**Red blood cell metabolites in iron dextran-loaded versus saline-infused mice without irradiation**

Mice received intravenous iron dextran, totalling 50 mg of iron over two weeks, to model the iron overload of chronically transfused patients. Control mice received saline. Neither group was irradiated, and red blood cells were extracted for metabolite profiling.

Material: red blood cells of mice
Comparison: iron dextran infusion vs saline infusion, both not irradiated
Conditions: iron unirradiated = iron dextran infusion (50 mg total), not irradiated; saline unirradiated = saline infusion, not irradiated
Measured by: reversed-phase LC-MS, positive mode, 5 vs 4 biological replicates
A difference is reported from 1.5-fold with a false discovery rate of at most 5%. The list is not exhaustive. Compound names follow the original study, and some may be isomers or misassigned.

Of 98 compounds compared, 1 was higher and none lower in “iron unirradiated” than in “saline unirradiated”.

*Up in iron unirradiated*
N-Acetylornithine — 1.5×, 5/5 agree

N-acetylornithine, an acetylated derivative of ornithine, is higher in red cells after iron loading alone.